Title: CAR 3:1

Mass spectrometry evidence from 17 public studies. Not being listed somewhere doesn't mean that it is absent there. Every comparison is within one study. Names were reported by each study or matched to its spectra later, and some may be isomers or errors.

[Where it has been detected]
blood plasma (Homo sapiens) [3 studies]
blood serum (Mus musculus) [3 studies]
blood serum (Homo sapiens) [2 studies]
blood serum (Rattus norvegicus) [2 studies]
urine (Homo sapiens) [1 study]
induced pluripotent stem cells (Homo sapiens) [1 study]
pluripotent stem cells (Homo sapiens) [1 study]
definitive endoderm (Homo sapiens) [1 study]
anterior foregut endoderm (Homo sapiens) [1 study]
lung progenitor cells (Homo sapiens) [1 study]
liver (Mus musculus) [1 study]
lung (Mus musculus) [1 study]
skeletal muscle (tibialis anterior) (Mus musculus) [1 study]
skeletal muscle (upper arm) (Mus musculus) [1 study]
kidney (Mus musculus) [1 study]
feces (Mus musculus) [1 study]
extensor digitorum longus muscle (Mus musculus) [1 study]
soleus muscle (Mus musculus) [1 study]
blood serum (Oncorhynchus mykiss) [1 study]
blood plasma (Rattus norvegicus) [1 study]
liver (Rattus norvegicus) [1 study]

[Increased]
feces of female C57BL/6J mice bearing subcutaneous tumors | grain-based chow vs low-fiber purified diet, both with anti-PD-1 | 28-fold (n=6)

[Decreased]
serum of female C57BL/6J mice bearing subcutaneous tumors | low-fiber purified diet vs chow, both with anti-PD-1 | 1.9-fold (n=8)